**Rattus norvegicus Megf10 Multiple EGF-like domains 10**

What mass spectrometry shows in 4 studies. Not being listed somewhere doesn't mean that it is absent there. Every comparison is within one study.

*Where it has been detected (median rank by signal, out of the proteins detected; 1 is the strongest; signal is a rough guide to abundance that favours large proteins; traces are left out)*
- neurointermediate lobe of pituitary	rank 1800 of 7400 (2 studies, 1800 to 1900)

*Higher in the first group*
- NHE6 knockout vs wild type, in hippocampus of 8.5-month-old male rats: 1.4× (n=7)
- 3D spheroid culture vs 2D monolayer culture, in primary cells from DMBA-induced mammary tumours of female Wistar rats, expanded in culture: quantified only in 3D spheroid (n=5)